# BCAT2, Branched-chain-amino-acid aminotransferase, Canis lupus

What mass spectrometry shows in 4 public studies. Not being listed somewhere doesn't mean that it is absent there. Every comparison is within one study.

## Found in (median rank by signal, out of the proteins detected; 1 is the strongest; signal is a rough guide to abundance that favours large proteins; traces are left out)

mammary tumor; rank 300 of 2000 (1 study)
SI-6 cells (Canis lupus familiaris with Influenza A virus); rank 680 of 1300 (1 study)
MDCK cells (Canis lupus familiaris with Influenza A virus); rank 760 of 1300 (1 study)
endothelial colony-forming cells; rank 2000 of 7200 (1 study)

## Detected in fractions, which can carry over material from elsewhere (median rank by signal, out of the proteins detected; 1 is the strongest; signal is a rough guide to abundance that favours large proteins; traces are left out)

cecum, mucus; rank 750 of 2700 (1 study)
proximal colon, mucus; rank 930 of 3200 (1 study)
distal colon, mucus; rank 1000 of 3600 (1 study)

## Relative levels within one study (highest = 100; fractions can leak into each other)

stomach mucus 100, cecum mucus 31, proximal colon mucus 21, distal colon mucus 18, down to jejunum mucus 2